# arc5, Actin-related protein 2/3 complex subunit 5 in Schizosaccharomyces pombe [Q10316]

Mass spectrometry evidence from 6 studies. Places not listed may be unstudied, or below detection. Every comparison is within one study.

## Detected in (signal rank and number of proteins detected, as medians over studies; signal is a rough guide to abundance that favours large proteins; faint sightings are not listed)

• cultured cells	no. 570 of 1800 (4 studies, 540 to 670)

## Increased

• phosphate-free medium for 4 h vs before starvation, in Schizosaccharomyces pombe whole-cell lysates: 1.3x
• phosphate-free medium for 8 h vs before starvation, in Schizosaccharomyces pombe whole-cell lysates: 1.8x
• phosphate-free medium for 12 h vs before starvation, in Schizosaccharomyces pombe whole-cell lysates: 2x
• phosphate-free medium for 24 h vs before starvation, in Schizosaccharomyces pombe whole-cell lysates: 2.3x
• phosphate starvation for 12 h vs phosphate-replete medium, in culture medium of Schizosaccharomyces pombe cells grown in defined synthetic medium for 12 h: 1.9x (n=3)